# rpl1802 Large ribosomal subunit protein eL18B in Schizosaccharomyces pombe

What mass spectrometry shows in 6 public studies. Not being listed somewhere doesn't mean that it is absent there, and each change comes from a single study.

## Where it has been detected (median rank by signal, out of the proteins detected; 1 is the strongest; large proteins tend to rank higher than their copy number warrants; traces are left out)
cultured cells  no. 170 of 2400 (3 studies, 110 to 370)

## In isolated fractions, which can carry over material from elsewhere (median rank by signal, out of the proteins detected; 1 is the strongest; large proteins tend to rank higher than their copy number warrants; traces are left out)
cultured cells, culture medium  no. 470 of 2800 (1 study)

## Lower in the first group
phosphate-free medium for 8 h vs before starvation — Schizosaccharomyces pombe whole-cell lysates — 2.6×
phosphate-free medium for 12 h vs before starvation — Schizosaccharomyces pombe whole-cell lysates — 4.3×
phosphate-free medium for 24 h vs before starvation — Schizosaccharomyces pombe whole-cell lysates — 5.2×
phosphate starvation for 12 h vs phosphate-replete medium — culture medium of Schizosaccharomyces pombe cells grown in defined synthetic medium for 12 h — 2× (n=3)

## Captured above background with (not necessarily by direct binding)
Hap2-GFP pull-down vs untagged control — anti-GFP pull-downs from fission yeast cells — 2.9× (n=3)